## Mus musculus Panx2 – Pannexin-2

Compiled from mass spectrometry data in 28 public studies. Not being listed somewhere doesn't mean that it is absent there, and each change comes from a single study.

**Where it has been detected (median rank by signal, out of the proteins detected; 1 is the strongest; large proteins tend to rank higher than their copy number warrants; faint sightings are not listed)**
- brain: no. 3400 of 6700 (10 studies, middle half 3200 to 4700)
- primary neurons: no. 4600 of 9200 (1 study)
- cortical neurons: no. 4700 of 8600 (1 study)
- thalamus: no. 4900 of 8800 (1 study)
- hypothalamus: no. 4500 of 7100 (3 studies, 3300 to 4700)
- prefrontal cortex: no. 4200 of 6200 (1 study)
- striatum: no. 4800 of 7800 (3 studies, 3700 to 5200)
- hippocampus: no. 4600 of 6700 (5 studies, 3100 to 5700)
- cerebral cortex: no. 5000 of 7500 (2 studies, 4300 to 5800)

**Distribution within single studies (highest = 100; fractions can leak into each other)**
- brain 100, liver 31, kidney 26
- dorsal spinal cord 100
- tectum 100, cerebellum 72, striatum 71, hippocampus 67, down to olfactory bulb 41

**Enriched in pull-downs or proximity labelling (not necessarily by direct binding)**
- streptavidin pull-downs from brainstem of adult mice; TH-Cre;Rosa26-TurboID biotinylated-protein pull-down vs wild-type without TurboID: 3.4-fold (n=3)

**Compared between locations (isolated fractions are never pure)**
- Mus musculus; isolated brain endothelial cells vs full brain tissue: 2.9-fold lower (n=4)
- Mus musculus; dorsal spinal cord vs dorsal root ganglia: quantified only in Spinal cord (n=6)
- Mus musculus; kidney vs brain: 3.9-fold lower (n=2)
- Mus musculus; liver vs brain: 3.3-fold lower (n=2)